== Plasmodium falciparum PF14_0257 (Acidic leucine-rich nuclear phosphoprotein 32-related protein) ==

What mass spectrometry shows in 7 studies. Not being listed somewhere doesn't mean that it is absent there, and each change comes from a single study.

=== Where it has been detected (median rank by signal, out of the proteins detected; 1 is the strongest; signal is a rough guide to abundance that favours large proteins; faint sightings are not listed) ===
- stage V gametocytes; #27 of 2300 (1 study)
- ookinetes; #53 of 1400 (1 study)
- asexual blood stage (Plasmodium falciparum with Homo sapiens); #120 of 5900 (1 study)
- cultured cells; #120 of 3800 (2 studies, 44 to 200)
- gametocytes; #490 of 3300 (2 studies, 86 to 900)

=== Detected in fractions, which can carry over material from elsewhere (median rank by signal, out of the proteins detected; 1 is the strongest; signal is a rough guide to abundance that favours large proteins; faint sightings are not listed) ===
- gametocytes, 45-60% sucrose fraction; #18 of 1700 (1 study)
- gametocytes, 25-35% sucrose fraction; #29 of 1600 (1 study)
- gametocytes, 35-45% sucrose fraction; #30 of 1700 (1 study)

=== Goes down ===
- Plasmodium falciparum parasites in cultured human red blood cells, whole cell lysate; GID1 knockout vs wild type: 2× (n=5)
- Plasmodium falciparum parasites in cultured human red blood cells, whole cell lysate; GID2 knockout vs wild type: 2.1× (n=5)
- Plasmodium falciparum IGP2 gametocytes in cultured human red blood cells; DPL deletion vs wild type, day 12: 3.7× (n=4)